# Arabidopsis thaliana Bystin (ENP1) [Q8RWS4]

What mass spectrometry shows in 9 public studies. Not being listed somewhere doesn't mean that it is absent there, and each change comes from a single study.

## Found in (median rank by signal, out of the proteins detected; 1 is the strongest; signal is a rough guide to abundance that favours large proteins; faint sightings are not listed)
- whole plant; rank 2500 of 7700 (2 studies, 2500 to 2600)
- root; rank 2700 of 6200 (2 studies, 2400 to 3000)
- mature pollen; rank 2400 of 3700 (1 study)
- shoot; rank 2900 of 5200 (2 studies, 2800 to 3100)
- seedling; rank 3500 of 5400 (2 studies, 3400 to 3600)

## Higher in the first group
- imbibed (48 h) vs after-ripened seeds, monosomal fraction — seeds of Arabidopsis thaliana accession Col-0 — 9.7x (n=3)
- imbibed (48 h) vs freshly harvested seeds, polysomal fraction — seeds of Arabidopsis thaliana accession Col-0 — 5.3x (n=3)
- 72 h white light vs 0 h (etiolated) — whole seedlings of Arabidopsis thaliana Col-0 grown 3 days in the dark — 2.7x (n=3)
- 96 h white light vs 0 h (etiolated) — whole seedlings of Arabidopsis thaliana Col-0 grown 3 days in the dark — 2.5x (n=3)

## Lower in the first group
- Cvi-0 vs Col-0, imbibed seeds, monosomal fraction — seeds of Arabidopsis thaliana accession Cvi-0 vs seeds of Arabidopsis thaliana accession Col-0 — 4.1x (n=3)
- Cvi-0 vs Col-0, imbibed seeds, polysomal fraction — seeds of Arabidopsis thaliana accession Cvi-0 vs seeds of Arabidopsis thaliana accession Col-0 — 3.9x (n=3)
- nitrogen starvation vs control with nitrogen — Arabidopsis thaliana Col-0 plants — 2.4x (n=4)
- carbon starvation vs control with carbon, in atg5 knockout — Arabidopsis thaliana plants — 1.7x (n=4)